# Os02g0127700 (Ribose-phosphate pyrophosphokinase 1, chloroplastic) in Oryza sativa

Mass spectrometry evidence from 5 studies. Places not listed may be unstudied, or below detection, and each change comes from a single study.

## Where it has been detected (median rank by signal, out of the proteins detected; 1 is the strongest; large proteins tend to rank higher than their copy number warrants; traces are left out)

• leaf	rank 2500 of 7500 (3 studies, 1700 to 2800)
• shoot	rank 2100 of 4300 (1 study)
• shoot (Oryza sativa with Rhizoctonia solani)	rank 2300 of 4300 (1 study)
• seedling	rank 2500 of 4200 (1 study)
• seed	rank 4100 of 6000 (1 study)

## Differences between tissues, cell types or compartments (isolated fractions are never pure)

• Oryza sativa; seed vs leaf: 2.3× lower (n=3)